## OTTMUSWSBG00059279, Proteasome activator complex subunit 2 in Mus musculus

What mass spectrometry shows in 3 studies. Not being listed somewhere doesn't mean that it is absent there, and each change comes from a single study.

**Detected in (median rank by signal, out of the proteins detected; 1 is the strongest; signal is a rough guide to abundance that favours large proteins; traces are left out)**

- ML-1 cells; rank 1400 of 7000 (1 study)
- muscle; rank 2200 of 3500 (1 study)

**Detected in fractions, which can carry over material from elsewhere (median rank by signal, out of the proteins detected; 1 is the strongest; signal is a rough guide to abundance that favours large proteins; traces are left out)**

- MH-S cells, extracellular vesicles; rank 460 of 4300 (1 study)